Rattus norvegicus Dhps (Deoxyhypusine synthase) [Q6AY53]

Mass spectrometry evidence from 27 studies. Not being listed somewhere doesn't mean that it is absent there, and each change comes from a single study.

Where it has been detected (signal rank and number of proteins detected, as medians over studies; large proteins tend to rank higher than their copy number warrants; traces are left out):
- spermatids | no. 580 of 4200 (1 study)
- spermatocytes | no. 690 of 4300 (1 study)
- Sertoli cells | no. 1300 of 4400 (1 study)
- heart primordium | no. 1900 of 7200 (1 study)
- primitive heart tube | no. 2000 of 7100 (1 study)
- NR8383 cells | no. 2000 of 6000 (1 study)
- INS-1 832/13 cells | no. 1600 of 3200 (1 study)
- RCS cells | no. 1600 of 3400 (1 study)
- PC12 cells | no. 1200 of 1900 (1 study)
- astrocytes | no. 1800 of 3700 (1 study)
- spinal cord | no. 2600 of 5500 (4 studies, 1400 to 2800)
- testis | no. 2300 of 4200 (2 studies, 1700 to 2900)
- cultured neuronal cells | no. 2900 of 6300 (1 study)
- INS-1 cells | no. 2700 of 5000 (1 study)
- INS-1E cells | no. 3900 of 10000 (1 study)
- left ventricle | no. 3200 of 5400 (1 study)
- right ventricle | no. 3200 of 5300 (1 study)
- frontal cortex | no. 3700 of 6700 (1 study)
- heart | no. 3500 of 5500 (4 studies, 2700 to 4200)
- hippocampus | no. 5100 of 8900 (2 studies, 4900 to 5300)

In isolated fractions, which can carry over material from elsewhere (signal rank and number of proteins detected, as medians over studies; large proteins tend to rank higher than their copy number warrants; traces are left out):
- INS-1E cells, cytoplasm | no. 2000 of 6800 (1 study)

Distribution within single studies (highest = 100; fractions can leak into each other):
- right ventricle 100, left ventricle 80, right atrium 47, left atrium 46
- angiotumoroids 100, tumor cell spheroids 63, microvascular fragment spheroids 31
- fractions of INS-1E cells: cytoplasm 100, whole 40, nucleus 18

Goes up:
- angiotumoroids of primary rat breast tumor cells co-cultured with adipose-derived microvascular fragments in low-attachment culture vs spheroids of primary rat breast tumor cells grown in low-attachment culture; angiotumoroid (tumor cells plus microvascular fragments) vs tumor cell spheroid: 1.6-fold (n=4)
- angiotumoroids of primary rat breast tumor cells co-cultured with adipose-derived microvascular fragments in low-attachment culture vs spheroids of rat adipose-derived microvascular fragments grown in low-attachment culture; angiotumoroid (tumor cells plus microvascular fragments) vs microvascular fragment spheroid: 3.2-fold (n=4)
- membrane-enriched fraction of rat L6 myoblast cell line differentiated into myotubes; 7-day myotubes vs undifferentiated myoblasts: 1.4-fold (n=3)

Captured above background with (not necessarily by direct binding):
- anti-AKAP2 immunoprecipitations from primary rat cardiac fibroblasts; AKAP2 immunoprecipitation vs control IgG: quantified only in AKAP2 IP (n=3)

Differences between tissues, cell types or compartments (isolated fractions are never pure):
- Rattus norvegicus INS-1E cells; cytoplasm vs total lysate: 1.9-fold higher (n=3)
- Rattus norvegicus INS-1E cells; nucleus vs total lysate: 2.4-fold lower (n=3)
- heart tissue of rats; left atrium vs left ventricle: 1.7-fold lower (n=3)
- heart tissue of rats; right atrium vs right ventricle: 2.1-fold lower (n=3)